## Arabidopsis thaliana At4g02480 (Uncharacterized protein At4g02480)

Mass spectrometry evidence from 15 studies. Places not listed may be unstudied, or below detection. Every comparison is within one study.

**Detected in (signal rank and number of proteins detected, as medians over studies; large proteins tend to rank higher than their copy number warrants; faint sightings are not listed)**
- embryo — no. 840 of 1900 (1 study)
- cultured cells — no. 1200 of 3500 (1 study)
- seedling — no. 2500 of 5400 (5 studies, 990 to 3300)
- root — no. 3800 of 6600 (3 studies, 820 to 5200)

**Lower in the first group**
- Arabidopsis thaliana Col-0 plants; carbon starvation vs control with carbon: 3.8-fold (n=4)
- Arabidopsis thaliana plants; carbon starvation vs control with carbon, in atg5 knockout: 3.4-fold (n=4)
- Arabidopsis thaliana plants; nitrogen starvation vs control with nitrogen, in atg5 knockout: 1.7-fold (n=4)
- Arabidopsis thaliana plants; carbon starvation vs control with carbon, in atg7 knockout: 20-fold (n=4); this study has 2 more such comparisons

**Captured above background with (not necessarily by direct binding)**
- anti-FLAG pull-downs from flower buds of Arabidopsis thaliana; MORC7-FLAG pull-down vs wild-type control without FLAG: 16-fold (n=4)
- anti-HA immunoprecipitates from Arabidopsis thaliana seedlings; 3HA-FBW2 pull-down vs Col-0 control: quantified only in FBW2 bait (n=4)
- anti-HA immunoprecipitates from Arabidopsis thaliana seedlings; 3HA-FBW2 pull-down in ago1-27 mutant vs Col-0 control: quantified only in FBW2 in ago1-27 (n=4)
- streptavidin pull-downs from 10-day-old Arabidopsis thaliana seedlings; ACINUSΔRSB-TurboID vs TurboID-YFP control: 2.2-fold (n=3)
- biotin-labelled streptavidin pull-downs from transgenic Arabidopsis thaliana seedlings expressing nuclear TurboID-YFP; histone H2B-TurboID pull-down vs nuclear TurboID-YFP control: 2.9-fold (n=3)